Extracellular matrix proteins of the outer adrenal cortex (capsule and zona glomerulosa) in adult pigs

Adrenal glands from adult domestic pigs were cut into slabs, and the capsule with the zona glomerulosa was dissected away from the inner cortex. The outer tissue was then decellularized with Triton X-100 and sodium deoxycholate to enrich the extracellular matrix. The zona glomerulosa makes aldosterone, and the capsule and subcapsular region are thought to hold the progenitor cells that renew the cortex.

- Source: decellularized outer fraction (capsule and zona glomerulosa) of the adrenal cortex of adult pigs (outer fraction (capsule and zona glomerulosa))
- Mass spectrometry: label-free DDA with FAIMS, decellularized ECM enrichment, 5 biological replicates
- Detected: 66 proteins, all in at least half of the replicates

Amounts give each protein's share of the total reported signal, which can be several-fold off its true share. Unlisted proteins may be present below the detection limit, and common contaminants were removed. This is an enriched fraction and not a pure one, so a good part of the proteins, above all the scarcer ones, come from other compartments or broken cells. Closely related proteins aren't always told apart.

- Collagen alpha-1(I) chain preproprotein (COL1A1): 19%, detected in 3 of 5
- Collagen type VI alpha 2 chain (COL6A2): 12%, detected in 4 of 5
- 3 beta-hydroxysteroid dehydrogenase/Delta 5-->4-isomerase (HSD3B): 4.4%
- Heat shock protein beta-1 (HSPB1): 4.3%, detected in 4 of 5
- Eukaryotic translation elongation factor 1 alpha 1 (EEF1A1): 3.3%, detected in 4 of 5
- Transforming growth factor beta induced (TGFBI): 3.2%
- Elastin (ELN): 2.7%
- Heparan sulfate proteoglycan 2 (HSPG2): 2.6%
- 10 kDa heat shock protein, mitochondrial (HSPE1): 2.4%
- Fibronectin (FN1): 2.3%, detected in 3 of 5
- Cytochrome P450 11B1, mitochondrial (CYP11B1): 2.1%
- Tubulin alpha chain (LOC100158003): 1.8%
- Collagen type XII alpha 1 chain (COL12A1): 1.6%
- Steroid 17-alpha-hydroxylase/17,20 lyase (CYP17A1): 1.4%, detected in 4 of 5
- Laminin subunit alpha 5 (LAMA5): 1.4%
- Poly(rC) binding protein 1 (PCBP1): 1.4%, detected in 4 of 5
- Heterogeneous nuclear ribonucleoprotein K (HNRNPK): 1.3%
- PDZ and LIM domain 5 (PDLIM5): 1.2%
- Collagen type IV alpha 2 chain (COL4A2): 1.2%, detected in 3 of 5
- Tenascin (TNC): 0.99%
- RNA helicase (DDX17): 0.96%
- Elastin microfibril interfacer 1 (EMILIN1): 0.96%
- Cholesterol side-chain cleavage enzyme, mitochondrial (CYP11A1): 0.85%
- Serpin H1 (SERPINH1): 0.76%
- Heteroous nuclear ribonucleoprotein H1 (HNRNPH1): 0.74%, detected in 4 of 5
- Adenosylhomocysteinase like 1 (AHCYL1): 0.73%, detected in 4 of 5
- Tubulin beta 4B class IVb (TUBB4B): 0.64%
- Laminin subunit gamma 1 (LAMC1): 0.59%
- Collagen type VI alpha 5 chain (COL6A5): 0.5%, detected in 4 of 5
- Laminin subunit beta-2 (LAMB2): 0.45%
- Cortactin (CTTN): 0.44%, detected in 4 of 5
- Aspartate aminotransferase, mitochondrial (GOT2): 0.43%, detected in 4 of 5
- Myosin heavy chain 9 (MYH9): 0.39%
- Steroid 21-hydroxylase (CYP21): 0.38%, detected in 4 of 5
- Dihydropyrimidinase like 2 (DPYSL2): 0.37%
- ATP synthase F(1) complex subunit alpha, mitochondrial (ATP5F1A): 0.33%, detected in 3 of 5
- Programmed cell death 6 interacting protein (PDCD6IP): 0.32%, detected in 4 of 5
- EGF containing fibulin extracellular matrix protein 1 (EFEMP1): 0.31%, detected in 3 of 5
- Collagen type IV alpha 3 chain (COL4A3): 0.3%, detected in 3 of 5
- SEC31 homolog A, COPII coat complex component (SEC31A): 0.26%
- Collagen type VI alpha 6 chain (COL6A6): 0.26%
- Septin (SEPTIN7): 0.25%, detected in 3 of 5
- Heterogeneous nuclear ribonucleoprotein C (HNRNPC): 0.24%, detected in 3 of 5
- Heterogeneous nuclear ribonucleoproteins A2/B1 (HNRNPA2B1): 0.24%, detected in 4 of 5
- Splicing factor proline and glutamine rich (SFPQ): 0.21%, detected in 3 of 5
- Vacuolar protein sorting-associated protein 35 (VPS35): 0.21%, detected in 4 of 5
- IQ motif containing GTPase activating protein 2 (IQGAP2): 0.19%
- Nucleolin (NCL): 0.16%, detected in 4 of 5
- Peroxiredoxin-2 (PRDX2): 0.15%, detected in 4 of 5
- Fibulin 2 (FBLN2): 0.15%, detected in 3 of 5
- Collagen alpha-1(XIV) chain (COL14A1): 0.15%
- Talin 1 (TLN1): 0.14%
- Eukaryotic translation elongation factor 2 (EEF2): 0.13%, detected in 4 of 5
- Myosin heavy chain 11 (MYH11): 0.13%
- Latent transforming growth factor beta binding protein 1 (LTBP1): 0.12%, detected in 3 of 5
- Fibrillin 2 (FBN2): 0.11%, detected in 3 of 5
- AP-3 complex subunit beta (AP3B1): 0.092%, detected in 4 of 5
- Large ribosomal subunit protein uL2 (RPL8): 0.085%, detected in 3 of 5
- Enoyl-CoA hydratase 1 (ECH1): 0.075%, detected in 3 of 5
- Apolipoprotein E (APOE): 0.072%, detected in 4 of 5
- SEC24 homolog C, COPII coat complex component (SEC24C): 0.061%, detected in 3 of 5
- Albumin (ALB): 0.053%, detected in 4 of 5
- Extracellular matrix protein 1 (ECM1): 0.05%, detected in 3 of 5
- AP-3 complex subunit mu-1 (AP3M1): 0.048%, detected in 4 of 5
- RNA helicase (DDX3X): 0.045%, detected in 3 of 5
- AP complex subunit beta (AP2B1): 0.015%, detected in 3 of 5

Fibrillar collagen I and the microfibrillar collagen VI lead the list, followed by elastin, fibronectin, TGFBI and basement membrane components such as perlecan (HSPG2), laminin alpha-5, beta-2 and gamma-1, and collagen IV. Steroidogenic enzymes (HSD3B, CYP11A1, CYP11B1, CYP17A1, CYP21), heat shock proteins and RNA-binding proteins also appear. These are remnants of cells that decellularization did not fully remove, so this is an enriched matrix fraction rather than pure ECM.